== H3C1 – Histone H3.1 in Homo sapiens [P68431] (entries 1 to 225 of 450) ==

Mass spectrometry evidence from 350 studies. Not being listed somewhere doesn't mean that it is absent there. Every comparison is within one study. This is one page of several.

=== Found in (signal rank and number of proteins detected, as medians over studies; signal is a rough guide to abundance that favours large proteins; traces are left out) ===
  CD4+ T cells [#2 of 4800 (2 studies, 2 to 3)]
  iPSC-derived cardioids [#3 of 4600 (1 study)]
  brainstem organoids [#4 of 3000 (1 study)]
  NBL-S cells [#5 of 3900 (1 study)]
  brain organoids (Homo sapiens with Oropouche virus) [#6 of 5200 (1 study)]
  AGS cells [#8 of 5300 (3 studies, 7 to 4500)]
  Burkitt lymphoma tumor [#8 of 4900 (1 study)]
  gastric tumor tissue immune cells [#5 of 1600 (1 study)]
  SW1463 cells [#13 of 8600 (1 study)]
  OMM2.3 cells [#9 of 3300 (1 study)]
  HT-29 cells [#15 of 9100 (3 studies, 12 to 80)]
  SW480 cells [#18 of 7200 (4 studies, 10 to 4200)]
  kidney organoids [#13 of 3500 (1 study)]
  SH-SY5Y cells [#20 of 7500 (6 studies, 6 to 250)]
  embryonic stem cells [#20 of 6200 (2 studies, 3 to 37)]
  gastric tumor stroma [#10 of 1500 (1 study)]
  gastric tumor tissue [#10 of 1500 (1 study)]
  blood neutrophils [#19 of 4200 (4 studies, 8 to 350)]
  SW620 cells [#15 of 2600 (3 studies, 6 to 970)]
  N/TERT-1 keratinocytes [#26 of 6900 (1 study)]
  pancreatic neuroendocrine neoplasm [#28 of 7000 (1 study)]
  Capan-2 cells [#24 of 4900 (1 study)]
  DKFZ-BT40 cells [#26 of 5600 (1 study)]
  PSN1 cells [#34 of 8900 (1 study)]
  placental villi (Homo sapiens with Zika virus) [#21 of 3200 (1 study)]
  DKFZ-BT66 cells [#29 of 5700 (1 study)]
  luminal progenitor cells [#30 of 5800 (1 study)]
  KBM-7 cells [#38 of 7500 (1 study)]
  iPSC-derived astrocytes (Homo sapiens with JC polyomavirus) [#39 of 7600 (1 study)]
  bile duct [#14 of 880 (1 study)]
  MIA PaCa-2 cells [#34 of 5000 (4 studies, 11 to 340)]
  HMC3 cells [#45 of 8200 (1 study)]
  placental villi [#35 of 3200 (1 study)]
  tumor [#54 of 6200 (1 study)]
  LS1034 cells [#62 of 7900 (1 study)]
  HPNE cells [#50 of 4900 (1 study)]
  small airway [#40 of 2600 (1 study)]
  low-grade serous ovarian carcinoma cell lines [#60 of 5500 (1 study)]
  iPS cells [#46 of 3300 (4 studies, 40 to 56)]
  HaCaT cells [#52 of 3900 (4 studies, 3 to 620)]
  BxPC-3 cells [#48 of 3300 (3 studies, 48 to 190)]
  honeycomb cyst airway [#50 of 3500 (1 study)]
  HT-1080 cells [#78 of 8500 (2 studies, 47 to 110)]
  alveoli [#32 of 1400 (1 study)]
  HPAF-II cells [#62 of 4900 (1 study)]
  HaCaT cells (Homo sapiens with Human alphaherpesvirus 1) [#73 of 5800 (1 study)]
  A549 cells (Homo sapiens with Severe acute respiratory syndrome coronavirus 2) [#72 of 5500 (2 studies, 47 to 98)]
  Ewing sarcoma xenograft tumors (Homo sapiens with Mus musculus) [#74 of 5600 (1 study)]
  fibroblasts (Homo sapiens with Human betaherpesvirus 5) [#84 of 6900 (1 study)]
  NLF cells [#61 of 3600 (1 study)]
  proximal tubular epithelial cells [#85 of 6400 (1 study)]
  ovarian carcinoma [#71 of 4400 (1 study)]
  sonicate fluid [#56 of 2700 (1 study)]
  pancreatic stroma [#80 of 5300 (1 study)]
  iPSC-derived neural stem cells (Homo sapiens with Dengue virus) [#43 of 1500 (1 study)]
  exocrine pancreas parenchyma [#89 of 5900 (1 study)]
  1411H cells [#53 of 2100 (1 study)]
  iPSC-derived neural stem cells (Homo sapiens with Zika virus) [#46 of 1500 (1 study)]
  myotubes [#84 of 4800 (1 study)]
  Panc-1 cells [#94 of 5900 (4 studies, 12 to 2000)]
  BT-474 cells [#96 of 6100 (3 studies, 12 to 2600)]
  MO3.13 cells [#47 of 1400 (2 studies, 21 to 73)]
  lymph node [#56 of 2000 (1 study)]
  BJ-5ta cells [#100 of 6400 (1 study)]
  epithelium overlying fibroblastic foci [#65 of 2500 (1 study)]
  fibroblastic foci [#75 of 2700 (1 study)]
  middle temporal gyrus [#83 of 3200 (1 study)]
  lymphoblastoid cells [#76 of 2700 (1 study)]
  iPSC-derived neural stem cells [#59 of 1500 (1 study)]
  bronchial epithelial cells [#96 of 3700 (1 study)]
  ventricular zone [#83 of 2600 (1 study)]
  colorectal tumor [#150 of 8000 (2 studies, 8 to 290)]
  gingival crevicular fluid [#50 of 880 (1 study)]
  myoblasts (Homo sapiens with Zika virus) [#99 of 3300 (1 study)]
  sensorimotor cortex [#99 of 3200 (1 study)]
  jejunal mucosa [#140 of 6400 (1 study)]
  myoblasts [#100 of 3400 (1 study)]
  thyroid [#80 of 1900 (1 study)]
  OVCAR-8 cells [#140 of 6000 (1 study)]
  lymphoma cell lines [#190 of 9100 (1 study)]
  jejunal enterocytes [#160 of 6200 (1 study)]
  jejunal enteroids [#170 of 6700 (1 study)]
  organotypic epidermis [#170 of 6700 (1 study)]
  heart [#100 of 2500 (2 studies, 76 to 130)]
  A549 cells (Homo sapiens with Human adenovirus C serotype 5) [#160 of 5600 (1 study)]
  MSTO-211H spheroids [#41 of 360 (1 study)]
  motor cortex [#120 of 3000 (1 study)]
  MEL202 R625G-DEG cells [#200 of 7900 (1 study)]
  WM-266-4 cells [#120 of 2500 (1 study)]
  urothelial cells (Homo sapiens with BK polyomavirus) [#220 of 7500 (1 study)]
  midbrain organoids [#200 of 6300 (1 study)]
  gingival fibroblasts (Homo sapiens with Human alphaherpesvirus 1) [#190 of 5200 (1 study)]
  renal proximal tubular epithelial cells [#230 of 7500 (1 study)]
  urothelial cells [#230 of 7500 (1 study)]
  RERF-LC-KJ cells [#160 of 3300 (1 study)]
  renal proximal tubular epithelial cells (Homo sapiens with BK polyomavirus) [#240 of 7500 (1 study)]
  esophagus [#180 of 4100 (2 studies, 17 to 340)]
  RS4;11 cells [#220 of 5800 (1 study)]
  hair shaft [#60 of 440 (2 studies, 56 to 65)]
  NCI-H1650 cells [#180 of 3300 (1 study)]
  A673 cells [#240 of 5900 (2 studies, 61 to 420)]
  EOL-1 cells [#240 of 5900 (1 study)]
  urinary bladder [#220 of 4600 (1 study)]
  RPMI 8226 cells [#130 of 1600 (1 study)]
  H9 embryonic stem cells [#220 of 4600 (1 study)]
  JSQ-3 cells [#200 of 3300 (1 study)]
  liver microtissues [#120 of 1300 (1 study)]
  HFFF2 cells [#280 of 6700 (1 study)]
  LNCaP-abl cells [#150 of 1900 (1 study)]
  BT-20 cells [#320 of 8100 (1 study)]
  D283 Med cells [#360 of 9600 (1 study)]
  prostate tumor xenograft [#150 of 1500 (1 study)]
  cortical plate [#200 of 2600 (1 study)]
  HFFF-TERT fibroblasts [#330 of 6900 (2 studies, 270 to 380)]
  HFFF-TERT fibroblasts (Homo sapiens with Vaccinia virus) [#330 of 6900 (2 studies, 250 to 410)]
  placenta barrier model [#330 of 7000 (1 study)]
  MOLM-13 cells [#350 of 7600 (2 studies, 22 to 680)]
  ML-2 cells [#330 of 5800 (1 study)]
  ME-1 cells [#330 of 5800 (1 study)]
  A549 cells (Homo sapiens with Influenza B virus) [#320 of 5300 (1 study)]
  coronary artery smooth muscle cells [#270 of 3600 (2 studies, 180 to 360)]
  SQ20B cells [#270 of 3200 (1 study)]
  Calu-3 cells (Homo sapiens with Severe acute respiratory syndrome coronavirus 2) [#420 of 7400 (3 studies, 300 to 3000)]
  wound fluid [#130 of 750 (1 study)]
  Caki-1 cells [#230 of 2200 (1 study)]
  ARPE-19 cells [#460 of 8300 (1 study)]
  KG-1a cells [#390 of 6000 (1 study)]
  BPH1 cells [#200 of 1600 (1 study)]
  HL-60 cells [#370 of 5400 (3 studies, 170 to 2600)]
  cortex-derived Silk-Ovarioids [#120 of 580 (1 study)]
  pluripotent stem cells [#390 of 5600 (1 study)]
  BeWo b30 cells [#320 of 4000 (1 study)]
  Tig120 fibroblasts [#310 of 3500 (1 study)]
  SD-1 cells [#410 of 5700 (1 study)]
  tumor interstitial fluid [#260 of 2200 (1 study)]
  UM-UC-3 cells [#350 of 4100 (2 studies, 21 to 680)]
  cultured cancer cells [#500 of 8300 (1 study)]
  fibroblasts (Homo sapiens with Murine respirovirus) [#470 of 7300 (1 study)]
  SKM-1 cells [#440 of 6000 (1 study)]
  fibroblasts [#480 of 6800 (3 studies, 89 to 3200)]
  fibroblasts (Homo sapiens with human cytomegalovirus) [#480 of 6600 (1 study)]
  liver sinusoidal endothelial cells [#490 of 6800 (1 study)]
  kidney tubular epithelial cells [#570 of 9200 (1 study)]
  cholangiocytes [#510 of 7500 (1 study)]
  HFFF-TERT fibroblasts (Homo sapiens with human cytomegalovirus) [#460 of 5800 (1 study)]
  OVCAR-3 cells [#570 of 8700 (2 studies, 27 to 1100)]
  cervix [#130 of 460 (1 study)]
  medulla-derived Silk-Ovarioids [#150 of 580 (1 study)]
  C-28/I2 cells [#390 of 3800 (1 study)]
  craniopharyngioma [#380 of 3600 (1 study)]
  MDA-MB-231 cells [#450 of 4900 (12 studies, middle half 23 to 1100)]
  coronary artery [#190 of 880 (1 study)]
  mesenchymal stem cells [#440 of 4500 (2 studies, 50 to 840)]
  MCF7-TR cells [#260 of 1300 (1 study)]
  glomerulus [#220 of 930 (3 studies, 15 to 230)]
  786-O cells [#290 of 1600 (1 study)]
  SW480 and SW620 cells [#440 of 3700 (1 study)]
  HFFF-TERT fibroblasts (Homo sapiens with Human betaherpesvirus 5) [#610 of 7000 (2 studies, 450 to 770)]
  HFFF2 cells (Homo sapiens with Human betaherpesvirus 5) [#610 of 6800 (1 study)]
  PLB-985 cells [#600 of 5900 (1 study)]
  melanoma [#680 of 7300 (1 study)]
  PL-21 cells [#610 of 5700 (1 study)]
  Ramos cells [#550 of 4500 (3 studies, 4 to 760)]
  CD8+ T cell clones [#450 of 2800 (1 study)]
  PEO1 cells [#670 of 6300 (1 study)]
  LN-229 cells [#460 of 2900 (1 study)]
  PC-3 cells [#540 of 3900 (3 studies, 250 to 590)]
  HEL92.1.7 cells [#670 of 5800 (1 study)]
  ABC-1 cells [#510 of 3300 (1 study)]
  acute myeloid leukemia cells [#590 of 4300 (1 study)]
  T24 cells [#800 of 7700 (2 studies, 17 to 1600)]
  MM6 cells [#700 of 5900 (1 study)]
  DLD-1 cells [#760 of 6600 (3 studies, 23 to 2500)]
  SGBS preadipocytes [#490 of 2600 (1 study)]
  lentoid bodies [#920 of 8700 (1 study)]
  MV4-11 cells [#770 of 6000 (3 studies, 24 to 1100)]
  saliva [#290 of 820 (3 studies, 56 to 380)]
  KG-1 cells [#780 of 6000 (1 study)]
  OCI-AML5 cells [#800 of 5900 (1 study)]
  OSU-CLL cells [#320 of 840 (1 study)]
  cortical organoids [#700 of 4100 (2 studies, 690 to 710)]
  UT-7 cells [#840 of 5900 (1 study)]
  hCMEC/D3 cells [#840 of 5500 (2 studies, 160 to 1500)]
  tumor-associated macrophages [#790 of 4700 (2 studies, 130 to 1400)]
  umbilical artery [#260 of 500 (1 study)]
  gingiva [#440 of 1400 (1 study)]
  iPSC-derived neurons [#870 of 5500 (2 studies, 120 to 1600)]
  bronchoalveolar lavage fluid [#520 of 2000 (1 study)]
  Jurkat cells [#1000 of 6800 (7 studies, 9 to 3100)]
  RD cells (Homo sapiens with Enterovirus A71) [#630 of 2600 (1 study)]
  meibomian gland carcinoma cells [#760 of 3800 (1 study)]
  SCC61 cells [#730 of 3300 (1 study)]
  Mono-Mac-6 cells [#1000 of 6000 (1 study)]
  OV231 cells [#1100 of 7200 (1 study)]
  Huh7 cells [#1100 of 7400 (4 studies, 19 to 3200)]
  mammary gland [#420 of 950 (1 study)]
  SW1710 cells [#680 of 2500 (1 study)]
  THP-1 macrophages (Homo sapiens with Vaccinia virus) [#1200 of 7200 (1 study)]
  glioma stem cells [#840 of 3600 (1 study)]
  HBLAK cells [#700 of 2400 (1 study)]
  bone marrow leukemic blasts [#680 of 2200 (1 study)]
  Kasumi-1 cells [#1100 of 5200 (2 studies, 850 to 1300)]
  hepatic stellate cells [#1200 of 6400 (1 study)]
  brain microvascular endothelial cells [#1200 of 6500 (2 studies, 26 to 2400)]
  kidney [#880 of 3400 (4 studies, 170 to 1100)]
  iPSC-derived microglia [#1200 of 6500 (1 study)]
  VM-Cub-1 cells [#740 of 2400 (1 study)]
  meningioma [#500 of 1100 (1 study)]
  induced neurons [#1100 of 4600 (4 studies, 8 to 2200)]
  A2780 cells [#1400 of 7600 (2 studies, 11 to 2800)]
  lymph node perfusate [#630 of 1500 (1 study)]
  iPSC-derived podocytes [#960 of 3400 (1 study)]
  SIG-M5 cells [#1300 of 5800 (1 study)]
  MDA-MB-468 cells [#1300 of 6200 (2 studies, 180 to 2500)]
  HSC-6 cells [#970 of 3200 (1 study)]
  T2 cells [#1200 of 4700 (1 study)]
  endothelial cells [#1200 of 4300 (1 study)]
  aqueous humor [#690 of 1500 (2 studies, 490 to 880)]
  U-937 cells [#1300 of 5100 (2 studies, 790 to 1700)]
  OCI-AML3 cells [#1300 of 5200 (2 studies, 780 to 1800)]
  differentiated neural progenitor cells [#1400 of 5900 (1 study)]
  CD34+ hematopoietic stem/progenitor cells [#1500 of 7000 (1 study)]
  temporal artery [#1200 of 4200 (1 study)]
  myospheres [#950 of 2500 (1 study)]
  occipital artery [#1200 of 4200 (1 study)]